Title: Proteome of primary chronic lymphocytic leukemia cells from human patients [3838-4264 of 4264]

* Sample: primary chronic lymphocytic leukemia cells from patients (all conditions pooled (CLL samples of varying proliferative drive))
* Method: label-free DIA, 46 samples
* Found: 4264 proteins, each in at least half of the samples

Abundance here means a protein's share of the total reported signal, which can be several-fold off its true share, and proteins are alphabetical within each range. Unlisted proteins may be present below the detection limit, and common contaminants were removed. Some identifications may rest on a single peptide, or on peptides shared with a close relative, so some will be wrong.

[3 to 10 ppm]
* ABCD1
* ABI3
* ACOX3
* ACTR8
* ADARB1
* ADAT2
* ADI1
* AGFG2
* AKT1
* ALDH7A1
* ALG1
* ALG10/ALG10B
* ANGEL2
* ANKHD1
* AP5Z1
* APOBR
* APOD
* ARFRP1
* ARHGAP44
* ARID4A
* ARSA
* ASCC3
* ASS1
* ATF2
* ATG4C
* ATXN2
* BAZ2A
* BCAP29
* BCL7B
* BIRC6
* BMF
* BPGM
* BPTF
* C19orf12
* C2orf49
* CA1
* CA2
* CABIN1
* CACNA1A
* CBLB
* CC2D1A
* CCDC51
* CCNT1
* CD247
* CD36
* CD38
* CD3D
* CD3E
* CD84
* CD8A
* CDC42SE1
* CDK12
* CENPV
* CEP170
* CEP43
* CERT1
* CETN3
* CHD8
* CHEK2
* CLASP2
* CLIC3
* CLU
* CNNM3
* CNOT10
* CNOT11
* CNTRL
* COA5
* COIL
* COMMD1
* COMMD3
* COMMD6
* COMMD8
* CPVL
* CREBBP
* CRIP2
* DBN1
* DCAF1
* DDX51
* DESI2
* DGAT1
* DGKG
* DGKZ
* DMXL1
* DPYD
* EIF1AD
* EIF4ENIF1
* ELP1
* ELP2
* ELP4
* ELP6
* EMC8
* EPM2AIP1
* EPX
* ERBIN
* ERCC3
* ETS1
* FAM76A
* FAM91A1
* FAM98C
* FBH1
* FBXO2
* FCHSD2
* FCMR
* FCRL3
* FCSK
* FEM1C/FEM1A
* FGG
* FHIT
* FIBP
* FYB1
* GADD45GIP1
* GANC
* GBP4
* GCLM
* GIGYF1
* GIMAP5
* GNG5
* GNG8
* GNPNAT1
* GOLGA2
* GOPC
* GRAMD4
* GSK3B
* GTF2E1
* GTF2H2/GTF2H2C
* GTF3C3
* GZMM
* HAAO
* HBS1L
* HK3
* HMGN2
* HS2ST1
* IFT25
* IGF2BP3
* ILRUN
* IMPDH1
* INF2
* ING1
* INTS14
* INTS6
* INTS7
* INTS8
* IQSEC1
* IRF2BPL
* ITGB7
* JADE3
* KCMF1
* KDM2B
* KDSR
* KLF16
* KPNA2
* LAT2
* LAX1
* LGALS3
* LILRB2/LILRB1
* LLPH
* LMF2
* LRIF1
* LRRK2
* LSR
* LY9
* MALSU1
* MAP4K2
* MAP4K4
* MARCHF5
* MARF1
* MAU2
* MAZ
* MBD4
* MCAT
* MCUR1
* MED15
* MED17
* MED24
* MGME1
* MGST1
* MICU2
* MMGT1
* MMP9
* MPHOSPH10
* MRPL27
* MRPL42
* MRPS10
* MRPS11
* MRPS12
* MT-ND1
* MTHFR
* MTHFS
* MTRES1
* MVK
* NBAS
* NBEAL2
* NCOA3
* NCOA7
* NDUFC1
* NFIC
* NFYA
* NGLY1
* NHLRC2
* NOMO3/NOMO2
* NOP14
* NPTN
* NR3C1
* NSD3
* NT5DC3
* NUDT2
* NUDT4B/NUDT4
* NVL
* ODR4
* OPTN
* ORC4
* OSBPL11
* OTUD4
* P2RY8
* PAK1IP1
* PATL1
* PAWR
* PAXBP1
* PDPK1
* PHF10
* PHGDH
* PHKB
* PHKG2
* PIP4K2C
* PMS2
* PNPLA8
* POLR3D
* POM121C/POM121
* POP4
* PPP1R12C
* PPP2CB
* PRAM1
* PRKAB1
* PRKACB
* PRKRIP1
* PRR12
* PSAT1
* PSMB5
* PTRH2
* Q6ZSR9 – Uncharacterized protein FLJ45252
* RAB27B
* RAP1GAP2
* RASA2
* RBBP6
* RBBP9
* RBCK1
* RBL2
* RBM19
* RCN1
* RCOR3
* RELB
* REPIN1
* RETREG3
* RFXAP
* RIF1
* RMDN2
* RPRD1A
* RPS19BP1
* RPS6KB1
* RRAS
* RSBN1L
* SAMSN1
* SCAMP1
* SCFD2
* SCYL2
* SEC24A
* SEMA4A
* SEPHS2
* SETD3
* SFSWAP
* SGSH
* SIPA1L3
* SKAP1
* SLC12A6
* SLC2A3/SLC2A14
* SOAT1
* SP4
* SPG7
* SPTBN2
* SPTLC2
* SRPK1
* ST6GAL1
* STIM2
* STK17B
* STOM
* STX11
* SULT1A3/SULT1A4/SULT1A1
* SYVN1
* TAB1
* TAPBPL
* TARS3
* TATDN3
* TAX1BP3
* TBCE
* TBXAS1
* TCEAL4
* TCF3
* TECPR1
* TESC
* TFB1M
* TGFB1
* TGOLN2
* TIMM29
* TLK1
* TMCO1
* TMEM120A
* TMEM201
* TMEM209
* TMEM222
* TMSB10
* TMX2
* TNIP1
* TRAF1
* TRAFD1
* TRAPPC10
* TSEN15
* TTC27
* TUBB1
* TXN2
* TYK2
* UAP1L1
* UBE4B
* UBR5
* URB1
* USP3
* VIPAS39
* VPS37B
* VTI1B
* WAC
* WDR55
* WDR59
* WDR75
* WEE1
* Y-FGCZCont00260
* Y-FGCZCont00293
* Y-FGCZCont00307
* Y-FGCZCont00348
* Y-FGCZCont00351
* Y-FGCZCont00459
* ZBTB4
* ZC3H12D
* ZFP36L2
* ZNF143
* ZNF148
* ZNF24
* ZNF318
* ZNF397
* ZNF622
* ZNF732/ZNF735/ZNF43/…
* ZNRD2

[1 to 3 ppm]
* AATF
* ADGRE5
* AGTPBP1
* AK4
* ANPEP
* ARNT
* BBC3
* BPI
* BST1
* CAVIN2
* CD69
* CEP135
* CIR1
* CNTNAP2
* COA4
* COMMD7
* CR1
* CWC22
* DDX20
* DLG1
* EHMT1
* EOGT
* EPB41L2
* FADD
* FCRL2
* FDFT1
* GP1BA
* GP9
* GPX7
* GSDMA
* GTF3C1
* HACD2
* ID3
* IDS
* IL4I1
* INPP4A
* ITGA4
* ITPR3
* JADE2
* LIME1
* MMP8
* MMRN1
* MRFAP1
* MRPL3
* NAA25
* NKRF
* NMT2
* NUDT19
* PARVB
* PELO
* PTMS
* RMC1
* RNASE3
* RUBCNL
* S100P
* SELL
* SH2D1A
* SINHCAF
* SMPD2
* SPART
* SRCAP
* SSNA1
* THG1L
* TMEM70
* TRAF2
* TRIO
* TUT1
* UBE2Q1
* Y-FGCZCont00328
* YAF2
* ZBTB2
* ZFP64

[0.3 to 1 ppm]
* FBXO6
* IGHA1
* SLC66A2
* TSC2
* ZCCHC7